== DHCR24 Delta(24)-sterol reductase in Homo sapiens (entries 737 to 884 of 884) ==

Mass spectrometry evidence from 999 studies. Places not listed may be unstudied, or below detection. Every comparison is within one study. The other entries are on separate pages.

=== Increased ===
* acidic pH 6.4 vs pH 7.4, both in hypoxia — human SW1222 colorectal cancer cells — 1.6x (n=3)
* Pladienolide B (1.5 nM, 48 h) vs untreated — human SW620 colorectal adenocarcinoma cells — 1.4x (n=3)
* hTERT and SV40 T antigen immortalization vs parental cells — human TIG-3 diploid fibroblasts and derived cell lines — 2.1x (n=4)
* DON plus prostratin vs untreated — human U1 promonocytic cells latently infected with HIV-1 — 1.3x (n=3)
* 1 µM L41 (72 h) vs untreated — human U251 glioblastoma cells — 1.8x (n=3)
* 10 µM L41 (72 h) vs untreated — human U251 glioblastoma cells — 1.7x (n=3)
* 1 µM ALGERNON (72 h) vs untreated — human U251 glioblastoma cells — 1.6x (n=3)
* CPSF6 knockdown vs non-silencing control, both at 32 °C — human U-2 OS osteosarcoma cells — 2.1x (n=4)
* 1 nM R1881 for 14 h vs DMSO — human VCaP prostate cancer cells after 2 days in hormone-deprived medium — 1.9x (n=3)
* 1 nM R1881 for 28 h vs DMSO — human VCaP prostate cancer cells after 2 days in hormone-deprived medium — 3.6x (n=3)
* abiraterone vs vehicle control — human VCaP prostate cancer cells — 1.9x (n=2)

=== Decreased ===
* 22Rv1 prostate cancer cells vs benign RWPE-1 cells, both in MEM — human 22Rv1 prostate cancer cells vs human RWPE-1 benign prostate epithelial cells — 3.2x (n=3)
* thalidomide-degrader-resistant vs parental — human A1847 ovarian cancer cells — 1.6x (n=4)
* riboflavin-deficient vs 1 µM riboflavin medium, 144 h — human A375 melanoma cells — 1.8x (n=5)
* SARS-CoV-2 infection (24 h) vs uninfected — human A549-ACE2 cells — 1.4x (n=2)
* 100 µM paraquat (24 h) vs untreated — primary human brain microvascular endothelial cells expanded in culture — 1.8x (n=3)
* BT-549 triple-negative breast cancer cells vs non-tumorigenic MCF-10A cells — human BT-549 breast cancer cells vs human MCF-10A breast epithelial cells — 1.7x (n=9)
* 3D culture vs 2D culture — human C3A hepatocellular carcinoma cells — 1.7x (n=3)
* day 25 vs day 0 of differentiation — human cerebral organoids derived from stem cells — 1.7x (n=4)
* day 43 vs day 0 of differentiation — human cerebral organoids derived from stem cells — 1.8x (n=4)
* day 70 vs day 0 of differentiation — human cerebral organoids derived from stem cells — 2.2x (n=4)
* day 120 vs day 0 of differentiation — human cerebral organoids derived from stem cells — 2.5x (n=4)
* inflamed Crohn's disease vs non-IBD control — colon mucosa from surgical resections of humans — 1.7x (n=8)
* cortical organoids (IDMA medium) vs undifferentiated iPSCs — 10-week cortical organoids differentiated from human induced pluripotent stem cells vs human induced pluripotent stem cells (UCLiOO017-A-1 line) — 3.2x (n=3)
* cortical organoids (BrainPhys medium) vs undifferentiated iPSCs — 10-week cortical organoids differentiated from human induced pluripotent stem cells vs human induced pluripotent stem cells (UCLiOO017-A-1 line) — 2.7x (n=3)
* Torin vs DMSO — cultured human cells (FamC set) — 1.9x (n=4)
* Torin vs DMSO — cultured human cells (FamB set) — 1.7x (n=4)
* 14 days of differentiation (PBS) vs undifferentiated — human neural stem cells differentiated in culture for 14 days vs human neural stem cells in culture — 2.2x (n=3)
* 30 days of differentiation vs undifferentiated stem cells — human neocortex-derived neuroepithelial stem cell cultures — 5x (n=3)
* 60 days of differentiation vs undifferentiated stem cells — human neocortex-derived neuroepithelial stem cell cultures — 4x (n=3)
* 90 days of differentiation vs undifferentiated stem cells — human neocortex-derived neuroepithelial stem cell cultures — 7.2x (n=3)
* 120 days of differentiation vs undifferentiated stem cells — human neocortex-derived neuroepithelial stem cell cultures — 4.5x (n=2)
* embryoid bodies vs iPSCs — embryoid bodies differentiated from human hi12 iPSCs vs human hi12 induced pluripotent stem cells — 1.8x (n=3)
* embryoid body differentiation vs undifferentiated stem cells — embryoid bodies differentiated from human H9 embryonic stem cells vs human H9 embryonic stem cells — 2.4x (n=3)
* embryoid body differentiation vs undifferentiated stem cells — embryoid bodies differentiated from human HS980 embryonic stem cells vs human HS980 embryonic stem cells — 2x (n=3)
* DRESS vs healthy skin — pan-cytokeratin-positive keratinocytes laser-microdissected from FFPE skin biopsies of people — 1.6x (n=5)
* polychromatophilic stage vs late basophilic stage — FACS-sorted erythroid cells from in vitro differentiation of human CD34+ hematopoietic stem and progenitor cells — 1.6x (n=4)
* gefitinib-resistant HCC827/GR vs parental HCC827 — human HCC827 lung adenocarcinoma cells — 4.3x (n=3)
* MRPS27 knockout vs wild type — human HEK293 cells — 2.7x (n=4)
* MRPS31 knockout vs wild type — human HEK293 cells — 2.6x (n=4)
* BI03058451 (1 µM, 24 h) vs DMSO — human HEK293 cells — 1.7x (n=3)
* cycloheximide (100 µg/ml, 24 h) vs DMSO — human HEK293 cells — 1.5x (n=3)
* CC-885 (1 µM, 24 h) vs DMSO — human HEK293 cells — 1.7x (n=3)
* ATPAF1, ATPAF2 and FMC1 triple knockout vs wild type — mitoplasts from human HEK293 cells — 1.6x (n=2)
* chronic heat stress 39 °C for 4 days vs 37 °C, Hsp90β knockout — human HEK293T cells — 2x (n=3)
* HNF4A DNA-binding domain deletion vs wild type, at day 9 — hepatic progenitor cells (day 9 of differentiation) derived from human embryonic stem cells — 5.6x (n=4)
* HNF4A DNA-binding domain deletion vs wild type, at day 16 — immature hepatocytes (day 16 of differentiation) derived from human embryonic stem cells — 2.9x (n=4)
* PRMT6 knockout vs none, both in JMJD5 knockout cells — human HepG2 cells — 1.5x (n=3)
* hydrogen peroxide (2 h, lysed 24 h later) vs untreated — proliferative early-passage human IMR90 lung fibroblasts — 1.8x (n=3)
* induced hepatocytes vs iPSCs, both control — induced hepatocytes differentiated from human iPSCs in culture vs human induced pluripotent stem cells — 2.1x (n=5)
* Ngn2-induced neurons (18 days) vs hiPSCs — human hiPSC-derived Ngn2-induced neurons vs human hiPSCs — 3.9x (n=2)
* day 4 vs day 0 of neuronal differentiation — H9 human embryonic stem cells differentiating into induced neurons by NGN2 induction — 2.2x (n=2)
* day 6 vs day 0 of neuronal differentiation — H9 human embryonic stem cells differentiating into induced neurons by NGN2 induction — 3.4x (n=2)
* day 8 vs day 0 of neuronal differentiation — H9 human embryonic stem cells differentiating into induced neurons by NGN2 induction — 2.9x (n=2)
* day 10 vs day 0 of neuronal differentiation — H9 human embryonic stem cells differentiating into induced neurons by NGN2 induction — 3.2x (n=2)
* day 12 vs day 0 of neuronal differentiation — H9 human embryonic stem cells differentiating into induced neurons by NGN2 induction — 3.5x (n=2)
* 9 days of differentiation vs undifferentiated iPSCs — human iPSC-derived NGN2-induced glial-free excitatory neurons (igNeurons) differentiated from iPSCs — 3.2x (n=3)
* day 40 neurons vs undifferentiated iPSCs — human iPSC-derived NGN2-induced glial-free excitatory neurons (igNeurons) differentiated from iPSCs — 5.5x (n=3)
* FAM134C-GFP rescue vs double knockout without rescue — human H9 embryonic stem cell-derived induced neurons at day 12 of differentiation — 1.5x (n=3)
* day 14 of neuronal induction vs undifferentiated iPSCs — human iPSC-derived cells carrying doxycycline-inducible NGN2, cultured feeder-free — 1.6x (n=3)
* day 60 vs day 5 of maturation, wild type — human iPSC-derived cardiomyocytes — 8.4x (n=3)
* day 60 vs day 5 of maturation, cTnC D65A mutant — human iPSC-derived cardiomyocytes — 5.5x (n=3)
* iPSC-derived endothelial cells (day 21) vs undifferentiated iPSCs — human iPSC-derived endothelial cells vs human induced pluripotent stem cells — 6.5x (n=3)
* day 10 of neuronal differentiation vs undifferentiated iPSCs — human KOLF2.1J iPSCs differentiated into neurons in culture — 1.5x (n=5)
* day 14 of neuronal differentiation vs undifferentiated iPSCs — human KOLF2.1J iPSCs differentiated into neurons in culture — 1.9x (n=5)
* day 21 of neuronal differentiation vs undifferentiated iPSCs — human KOLF2.1J iPSCs differentiated into neurons in culture — 1.6x (n=5)
* day 28 of neuronal differentiation vs undifferentiated iPSCs — human KOLF2.1J iPSCs differentiated into neurons in culture — 1.9x (n=5)
* apical-out suspension culture vs Matrigel culture, both in differentiation medium for 6 days — human jejunal enteroids derived from adult stem cells — 2.1x (n=4)
* erdafitinib-resistant vs parental — human JMSU1 bladder cancer cells — 1.5x (n=3)
* chronic BRAF-inhibitor resistant vs parental, both DMSO-treated — human K029A melanoma cells — 5.7x (n=3)
* PMA vs untreated, in SNORD127-inactivated cells — human K562 cells with SNORD127 gene inactivated — 2.1x (n=3)
* PMA vs untreated, in SNORD98-inactivated cells — human K562 cells with SNORD98 gene inactivated — 2.2x (n=4)
* PMA vs untreated, in SNORD91A-inactivated cells — human K562 cells with SNORD91A gene inactivated — 2.6x (n=4)
* MYLIP knockdown vs non-targeting control — lysosomes isolated by Lyso-IP from human K562 CRISPRi cells (total lysosomal extract) — 2x (n=3)
* lymphocyte-rich hepatocellular carcinoma vs adjacent normal tissue — formalin-fixed paraffin-embedded liver tissue from patients with hepatocellular carcinoma — 1.7x (n=13)
* severe alcohol-related hepatitis vs healthy liver — RIPA-soluble protein fraction of human liver tissue — 5.7x (n=11)
* alcohol-related cirrhosis vs healthy liver — RIPA-soluble protein fraction of human liver tissue — 3.4x (n=11)
* LNCaP prostate cancer cells vs benign RWPE-1 cells, both in MEM — human LNCaP prostate cancer cells vs human RWPE-1 benign prostate epithelial cells — 1.7x (n=3)
* CL1-5 cell line vs CL1-0 cell line — membrane proteins from human lung adenocarcinoma cell lines — 2x (n=3)
* human plasma-like medium vs conventional DMEM, both in 2D culture — human MCF-7 breast cancer cells — 1.5x (n=4)
* Melbourne Medium vs conventional DMEM, both in 2D culture — human MDA-MB-231 breast cancer cells — 1.9x (n=4)
* TR-57 (150 nM, 48 h) vs DMSO vehicle — human MDA-MB-231 triple-negative breast cancer cells — 1.7x (n=11)
* MDA-MB-231 triple-negative breast cancer cells vs non-tumorigenic MCF-10A cells — human MDA-MB-231 breast cancer cells vs human MCF-10A breast epithelial cells — 5.9x (n=9)
* palbociclib (24 h) vs DMSO — human MM.1S multiple myeloma cells — 1.6x (n=2)
* YKL-06-102 (24 h) vs DMSO — human MM.1S multiple myeloma cells — 1.8x (n=2)
* M2a (M-CSF, then IL-4 and IL-13) vs M1 (GM-CSF, then LPS and IFN-γ) — primary human monocyte-derived macrophages differentiated in vitro from blood CD14+ monocytes — 4.4x (n=4)
* M2c (M-CSF, then IL-10) vs M1 (GM-CSF, then LPS and IFN-γ) — primary human monocyte-derived macrophages differentiated in vitro from blood CD14+ monocytes — 3.6x (n=4)
* DNMT3L knockout vs wild type — chromatin-enriched fraction of human H9 naive pluripotent stem cells — 2.1x (n=3)
* day 21 neural stem cells vs day 0 iPSCs — 3D neural stem cell spheroids derived from human SBAD2 iPSCs by neural induction vs human SBAD2 induced pluripotent stem cells — 2.9x (n=5)
* day 120 vs day 40 in hSYN1::dTomato+ neurons — hSYN1::dTomato-positive cells FACS-sorted from telencephalic organoids grown from human H9 dual reporter stem cells — 2.7x (n=3)
* BCL2 inhibitor (72 h) vs DMSO — human high-grade serous ovarian cancer cells — 1.6x (n=3)
* MEK inhibitor (72 h) vs DMSO — human high-grade serous ovarian cancer cells — 1.7x (n=3)
* PC3 prostate cancer cells vs benign RWPE-1 cells, both in MEM — human PC3 prostate cancer cells vs human RWPE-1 benign prostate epithelial cells — 5.2x (n=3)
* day 3 vs day 0 of neuronal induction, 2D culture — human ReNcell neural stem cells differentiated into neurons — 1.5x (n=2)
* day 8 vs day 0 of neuronal induction, 2D culture — human ReNcell neural stem cells differentiated into neurons — 1.7x (n=2)
* day 18 vs day 0 of neuronal induction, 2D culture — human ReNcell neural stem cells differentiated into neurons — 3.3x (n=2)
* day 3 vs day 0 of neuronal induction, 3D culture — human ReNcell neural stem cells differentiated into neurons — 1.5x (n=2); this study has 2 more such comparisons
* vemurafenib-resistant vs vemurafenib-sensitive parental cells — human RKO colon carcinoma cells — 1.6x (n=7)
* 4 days vs 0 min of differentiation — human pluripotent stem cells differentiating into cerebral organoids — 1.7x (n=4)
* 8 days vs 0 min of differentiation — human pluripotent stem cells differentiating into cerebral organoids — 1.8x (n=4)
* SW620 vs SW480 cells — human SW620 colorectal adenocarcinoma cells vs human SW480 colorectal adenocarcinoma cells — 2.8x (n=3)
* day 90 vs day 60 — intact dorsal forebrain-enriched telencephalic organoids grown from human H9 embryonic stem cells — 1.5x (n=3)
* temozolomide for 6 days vs untreated — human U251 glioblastoma cells under continuous temozolomide treatment — 1.9x (n=5)
* Bardoxolone vs DMSO — human U2OS cells — 1.7x (n=4)
* TA shRNA knockdown vs no knockdown, both with doxycycline for 9 days — human WaGa Merkel cell carcinoma cells — 1.7x (n=3)
* TA shRNA knockdown vs wild type (10 days) — human WaGa Merkel cell carcinoma cells — 1.7x (n=3)

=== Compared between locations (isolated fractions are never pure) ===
* embryonal carcinoma cells vs foreskin fibroblasts — Homo sapiens — 1.8x lower (n=3)
* immune-enriched vs tumor-enriched cellular neighborhood — archival FFPE triple-negative breast cancer tissue, laser-microdissected cellular neighborhoods — 1.9x lower (n=4)
* membrane/organelle fraction vs cytosol, resting cells — Homo sapiens CD4+ T cells — 2.8x higher (n=3)
* cultured fibroblasts vs cultured keratinocytes — Homo sapiens — 2.5x lower (n=5)
* embryonic stem cells vs foreskin fibroblasts — Homo sapiens — 2.6x lower (n=3)
* fibroblasts vs embryonic stem cells — Homo sapiens — 2.3x lower (n=3)
* fibroblasts vs iPSCs — Homo sapiens — 2.4x lower (n=3)
* foreskin fibroblasts vs H9 embryonic stem cells — Homo sapiens — 2.6x lower (n=3)
* foreskin fibroblasts vs HS980 embryonic stem cells — Homo sapiens — 2.6x lower (n=3)
* nuclear vs cytoplasmic fraction, mock-infected — Homo sapiens foreskin fibroblasts — 2.6x lower (n=3)
* HBMEC/ciB vs hCMEC/D3 plasma membrane — Homo sapiens plasma membrane — 1.7x lower (n=3)
* immortalized HCMEC/D3 cells vs primary HBMVEC — Homo sapiens — 2x higher (n=3)
* nuclear fraction vs cytoplasmic fraction — Homo sapiens HEK293F cells — 3.5x lower (n=4)
* microsomes vs cell lysate — human HEK293T cells expressing cleavable epitope-tagged REEP5 — 2x higher (n=3)
* microsomes vs cell lysate — human HEK293T cells expressing cleavable epitope-tagged SEC61b — 2.2x higher (n=3)
* hepatic stellate cells vs hepatocytes — Homo sapiens — 14x lower (n=3)
* HLE cells vs PH5CH hepatocytes — Homo sapiens — 2.4x lower (n=3)
* HT-29 cells vs iPSCs — Homo sapiens — 1.8x lower (n=3)
* Huh-7 Lunet hepatoma cells vs HEK293 cells — Homo sapiens — 6.7x higher (n=4)
* HUVECs vs iPSCs — Homo sapiens — 23x lower (n=3)
* hiPS cells vs HEK293 cells, both carrying inducible KRAB-dCas9 — Homo sapiens — 12x higher (n=3)
* KURAMOCHI vs OVSAHO cells — Homo sapiens — 12x higher (n=6)
* KURAMOCHI vs NIHOVCAR3 cells — Homo sapiens — 3.2x higher (n=6)
* KURAMOCHI vs CAOV3 cells — Homo sapiens — 2x lower (n=6)
* liver sinusoidal endothelial cells vs hepatocytes — Homo sapiens — 8.9x lower (n=3)
* MCF-7 vs HEK293 cells — Homo sapiens — 4.5x higher (n=3)
* MoVes vs small EVs — extracellular vesicles from human MDA-MB-231 breast cancer cells — 3.9x higher (n=3)
* nucleus vs cytosol — human neural stem cells — 2.1x higher (n=4)
* hSYN1::dTomato+ neurons vs SOX2::EGFP+ progenitors at day 40 — Homo sapiens — 2x lower (n=3)
* RKO cells vs iPSCs — Homo sapiens — 3.7x lower (n=3)
* RS4;11 B-ALL cells vs EBV B lymphoblastoid cells — Homo sapiens cell surface — quantified only in EBV B cells (n=3)
* extruded nanovesicles vs whole cell lysate — Homo sapiens trophectoderm stem cells — 2x higher (n=5)

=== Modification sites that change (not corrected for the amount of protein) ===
* K301 acetylation (Q15392): HDAC3 knockout with catalytically inactive HDAC3 vs wild type — human HAP1 cells — 1.4x higher (n=3)
* K313 acetylation (Q15392): HDAC3 knockout with catalytically inactive HDAC3 vs wild type — human HAP1 cells — 1.5x higher (n=3)
* K367 acetylation (Q15392): HDAC3 knockout with catalytically inactive HDAC3 vs wild type — human HAP1 cells — 1.4x higher (n=3)
* K376 acetylation (Q15392): HDAC3 knockout with catalytically inactive HDAC3 vs wild type — human HAP1 cells — 1.4x higher (n=3)
* K459 acetylation (Q15392): HDAC3 knockout with catalytically inactive HDAC3 vs wild type — human HAP1 cells — 1.6x higher (n=3)
* K496 acetylation (Q15392): HDAC3 knockout with catalytically inactive HDAC3 vs wild type — human HAP1 cells — 1.5x higher (n=3)
* K509 acetylation (Q15392): HDAC3 knockout with catalytically inactive HDAC3 vs wild type — human HAP1 cells — 1.5x higher (n=3)
* K76 acetylation (Q15392): HDAC3 knockout with catalytically inactive HDAC3 vs wild type — human HAP1 cells — 1.4x higher (n=3)
* K76 ubiquitylation (diGly remnant) (Q15392): GCN2 knockout vs AAVS1 control, both treated with azacytidine (4 h) — human HAP1 cells — 2.3x lower (n=3)
* S101 phosphorylation (Q15392): additional 10% serum (10 min) vs untreated — human SU-DHL-4 cells — 3.2x lower (n=4)